Alkbh4 Alpha-ketoglutarate-dependent dioxygenase alkB homolog 4, Mus musculus [Q9D8F1]

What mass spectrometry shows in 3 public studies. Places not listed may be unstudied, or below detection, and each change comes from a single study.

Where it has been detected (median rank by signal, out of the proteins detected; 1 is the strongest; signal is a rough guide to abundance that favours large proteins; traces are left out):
* CD8+ T cells — rank 4800 of 7900 (1 study)
* IMG microglial cells — rank 5400 of 8300 (1 study)

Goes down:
* primary B cells from mouse lymph nodes, activated in culture; rapamycin vs no rapamycin, both with anti-IgM + anti-CD40 + IL-4: quantified only in IgM+CD40+IL-4 (n=3)